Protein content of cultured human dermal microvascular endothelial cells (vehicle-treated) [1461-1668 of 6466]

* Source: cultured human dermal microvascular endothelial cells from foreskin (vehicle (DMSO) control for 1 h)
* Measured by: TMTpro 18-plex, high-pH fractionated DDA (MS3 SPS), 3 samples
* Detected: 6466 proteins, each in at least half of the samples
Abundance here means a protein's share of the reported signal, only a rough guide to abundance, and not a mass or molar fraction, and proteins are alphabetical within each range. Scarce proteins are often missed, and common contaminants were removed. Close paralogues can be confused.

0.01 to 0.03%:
AAK1 (AP2-associated protein kinase 1); ACADM (Medium-chain specific acyl-CoA dehydrogenase, mitochondrial); ACAP2 (Arf-GAP with coiled-coil, ANK repeat and PH domain-containing protein 2); ACTR10 (Actin-related protein 10); ADNP (Activity-dependent neuroprotector homeobox protein); AFG2A (ATPase family gene 2 protein homolog A); AKAP13 (A-kinase anchor protein 13); AKT1 (RAC-alpha serine/threonine-protein kinase); AP1M1 (AP-1 complex subunit mu-1); APRT (Adenine phosphoribosyltransferase); ARPC4 (Actin-related protein 2/3 complex subunit 4); ASAH1 (Acid ceramidase); ATG3 (Ubiquitin-like-conjugating enzyme ATG3); ATM (Serine-protein kinase ATM); ATRX (Transcriptional regulator ATRX); ATXN2 (Ataxin-2); BAG3 (BAG family molecular chaperone regulator 3); BAX (Apoptosis regulator BAX); BCCIP (BRCA2 and CDKN1A-interacting protein); BYSL (Bystin); CCDC124 (Coiled-coil domain-containing protein 124); CD47 (Leukocyte surface antigen CD47); CDH13 (Cadherin-13); CDK5RAP3 (CDK5 regulatory subunit-associated protein 3); CEBPZ (CCAAT/enhancer-binding protein zeta); CGNL1 (Cingulin-like protein 1); CHAMP1 (Chromosome alignment-maintaining phosphoprotein 1); CHD2 (Chromodomain-helicase-DNA-binding protein 2).
CLUH (Clustered mitochondria protein homolog); COG3 (Conserved oligomeric Golgi complex subunit 3); COG4 (Conserved oligomeric Golgi complex subunit 4); CPSF1 (Cleavage and polyadenylation specificity factor subunit 1); CPSF6 (Cleavage and polyadenylation specificity factor subunit 6); CRKL (Crk-like protein); CSNK2A1 (Casein kinase II subunit alpha); CTPS1 (CTP synthase 1); CTTNBP2NL (CTTNBP2 N-terminal-like protein); CUL1 (Cullin-1); DGKA (Diacylglycerol kinase alpha); DHX29 (ATP-dependent RNA helicase DHX29); DIMT1 (Dimethyladenosine transferase); DLD (Dihydrolipoyl dehydrogenase, mitochondrial); ECHDC1 (Ethylmalonyl-CoA decarboxylase); EDF1 (Endothelial differentiation-related factor 1); EGLN1 (Egl nine homolog 1); EIF3K (Eukaryotic translation initiation factor 3 subunit K); EIF6 (Eukaryotic translation initiation factor 6); EMC2 (ER membrane protein complex subunit 2); EML1 (Echinoderm microtubule-associated protein-like 1); ENSA (Alpha-endosulfine); EPHX1 (Epoxide hydrolase 1); ERP44 (Endoplasmic reticulum resident protein 44); ESD (S-formylglutathione hydrolase); EXD2 (Exonuclease 3'-5' domain-containing protein 2); FAM98A (Protein FAM98A); FUBP3 (Far upstream element-binding protein 3).
GATD3B (Glutamine amidotransferase-like class 1 domain-containing protein 3B, mitochondrial); GBP2 (Guanylate-binding protein 2); GET3 (ATPase GET3); GHITM (Growth hormone-inducible transmembrane protein); GMFB (Glia maturation factor beta); GMPPA (Mannose-1-phosphate guanylyltransferase regulatory subunit alpha); GPS1 (COP9 signalosome complex subunit 1); GRSF1 (G-rich sequence factor 1); GTPBP10 (GTP-binding protein 10); H1-0 (Histone H1.0); HAT1 (Histone acetyltransferase type B catalytic subunit); HCLS1 (Hematopoietic lineage cell-specific protein); HDAC1 (Histone deacetylase 1); HEBP1 (Heme-binding protein 1); HEXA (Beta-hexosaminidase subunit alpha); HIBCH (3-hydroxyisobutyryl-CoA hydrolase, mitochondrial); HSPA13 (Heat shock 70 kDa protein 13); HTT (Huntingtin); IK (Protein Red); INTS1 (Integrator complex subunit 1); ITGA1 (Integrin alpha-1); ITGA3 (Integrin alpha-3); ITPRID2 (Protein ITPRID2); KANK3 (KN motif and ankyrin repeat domain-containing protein 3); LAMB2 (Laminin subunit beta-2); LBR (Delta(14)-sterol reductase LBR); LIG3 (DNA ligase 3); LIMS1 (LIM and senescent cell antigen-like-containing domain protein 1).
LMO7 (LIM domain only protein 7); LRRC8C (Volume-regulated anion channel subunit LRRC8C); LSS (Lanosterol synthase); LUC7L2 (Putative RNA-binding protein Luc7-like 2); ME1 (NADP-dependent malic enzyme); MIA2 (Melanoma inhibitory activity protein 2); MOV10 (Helicase MOV-10); MPDZ (Multiple PDZ domain protein); MRPL39 (Large ribosomal subunit protein mL39); MRPL40 (Large ribosomal subunit protein mL40); MTA1 (Metastasis-associated protein MTA1); MTA2 (Metastasis-associated protein MTA2); MTPN (Myotrophin); MYCBP2 (E3 ubiquitin-protein ligase MYCBP2); NAA10 (N-alpha-acetyltransferase 10); NACA (Nascent polypeptide-associated complex subunit alpha); NCBP1 (Nuclear cap-binding protein subunit 1); NDUFS2 (NADH dehydrogenase [ubiquinone] iron-sulfur protein 2, mitochondrial); NEDD4 (E3 ubiquitin-protein ligase NEDD4); NELFCD (Negative elongation factor C/D); NHERF1 (Na(+)/H(+) exchange regulatory cofactor NHE-RF1); NHERF2 (Na(+)/H(+) exchange regulatory cofactor NHE-RF2); NHLRC2 (NHL repeat-containing protein 2); NUDT5 (ADP-sugar pyrophosphatase); OTUB1 (Ubiquitin thioesterase OTUB1); PCCB (Propionyl-CoA carboxylase beta chain, mitochondrial); PES1 (Pescadillo homolog); PFDN2 (Prefoldin subunit 2).
PKN1 (Serine/threonine-protein kinase N1); PLCG2 (1-phosphatidylinositol 4,5-bisphosphate phosphodiesterase gamma-2); POGLUT2 (Protein O-glucosyltransferase 2); POLDIP2 (Polymerase delta-interacting protein 2); PPIH (Peptidyl-prolyl cis-trans isomerase H); PREX1 (Phosphatidylinositol 3,4,5-trisphosphate-dependent Rac exchanger 1 protein); PRPF3 (U4/U6 small nuclear ribonucleoprotein Prp3); PRRC2A (Protein PRRC2A); PSMA3 (Proteasome subunit alpha type-3); PSMB7 (Proteasome subunit beta type-7); PSMD14 (26S proteasome non-ATPase regulatory subunit 14); PSMD8 (26S proteasome non-ATPase regulatory subunit 8); PSMG2 (Proteasome assembly chaperone 2); PSPC1 (Paraspeckle component 1); PTPA (Serine/threonine-protein phosphatase 2A activator); PTPN11 (Tyrosine-protein phosphatase non-receptor type 11); PUM1 (Pumilio homolog 1); PYCR1 (Pyrroline-5-carboxylate reductase 1, mitochondrial); RAB13 (Ras-related protein Rab-13); RAB18 (Ras-related protein Rab-18); RANBP1 (Ran-specific GTPase-activating protein); RASA3 (Ras GTPase-activating protein 3); RBM26 (RNA-binding protein 26); RBM4 (RNA-binding protein 4); RCC1 (Regulator of chromosome condensation); RELCH (RAB11-binding protein RELCH); REXO2 (Oligoribonuclease, mitochondrial); RHEB (GTP-binding protein Rheb).
RMDN1 (Regulator of microtubule dynamics protein 1); RMDN3 (Regulator of microtubule dynamics protein 3); RPL21 (Large ribosomal subunit protein eL21); RPL30 (Large ribosomal subunit protein eL30); RPL8 (Large ribosomal subunit protein uL2); RPRD1B (Regulation of nuclear pre-mRNA domain-containing protein 1B); RPS14 (Small ribosomal subunit protein uS11); RSF1 (Remodeling and spacing factor 1); RUFY1 (RUN and FYVE domain-containing protein 1); SASH1 (SAM and SH3 domain-containing protein 1); SBDS (Ribosome maturation protein SBDS); SCARB2 (Lysosome membrane protein 2); SEC24B (Protein transport protein Sec24B); SEC61A1 (Protein transport protein Sec61 subunit alpha isoform 1); SFXN3 (Sideroflexin-3); SHROOM4 (Protein Shroom4); SLC27A4 (Long-chain fatty acid transport protein 4); SLTM (SAFB-like transcription modulator); SOD2 (Superoxide dismutase [Mn], mitochondrial); SRP14 (Signal recognition particle 14 kDa protein); SRRM1 (Serine/arginine repetitive matrix protein 1); SRSF11 (Serine/arginine-rich splicing factor 11); SRSF4 (Serine/arginine-rich splicing factor 4); SRSF5 (Serine/arginine-rich splicing factor 5); STAG1 (Cohesin subunit SA-1); STAT5B (Signal transducer and activator of transcription 5B); STRN (Striatin); STXBP3 (Syntaxin-binding protein 3).
SYNJ2 (Synaptojanin-2); TBC1D13 (TBC1 domain family member 13); TBC1D15 (TBC1 domain family member 15); TBC1D4 (TBC1 domain family member 4); TBCB (Tubulin-folding cofactor B); TCERG1 (Transcription elongation regulator 1); TCIRG1 (V-type proton ATPase 116 kDa subunit a 3); TGFBR2 (TGF-beta receptor type-2); TGOLN2 (Trans-Golgi network integral membrane protein 2); THUMPD1 (THUMP domain-containing protein 1); THYN1 (Thymocyte nuclear protein 1); TIGAR (Fructose-2,6-bisphosphatase TIGAR); TMED10 (Transmembrane emp24 domain-containing protein 10); TMEM214 (Transmembrane protein 214); TMTC3 (Protein O-mannosyl-transferase TMTC3); TRIP10 (Cdc42-interacting protein 4); TRIP4 (Activating signal cointegrator 1); TTC27 (Tetratricopeptide repeat protein 27); TUBB6 (Tubulin beta-6 chain); TUBGCP2 (Gamma-tubulin complex component 2); TXNDC12 (Thioredoxin domain-containing protein 12); UBAP2 (Ubiquitin-associated protein 2); UPF2 (Regulator of nonsense transcripts 2); USP10 (Ubiquitin carboxyl-terminal hydrolase 10); USP47 (Ubiquitin carboxyl-terminal hydrolase 47); USP8 (Ubiquitin carboxyl-terminal hydrolase 8); UTP15 (U3 small nucleolar RNA-associated protein 15 homolog); VAC14 (Protein VAC14 homolog).
VPS33B (Vacuolar protein sorting-associated protein 33B); VPS45 (Vacuolar protein sorting-associated protein 45); WBP11 (WW domain-binding protein 11); WDFY3 (WD repeat and FYVE domain-containing protein 3); WDR12 (Ribosome biogenesis protein WDR12); WDR3 (WD repeat-containing protein 3); XPO4 (Exportin-4); YAP1 (Transcriptional coactivator YAP1); YKT6 (Synaptobrevin homolog YKT6); YME1L1 (ATP-dependent zinc metalloprotease YME1L1); ZC3H15 (Zinc finger CCCH domain-containing protein 15); ZC3HAV1 (Zinc finger CCCH-type antiviral protein 1).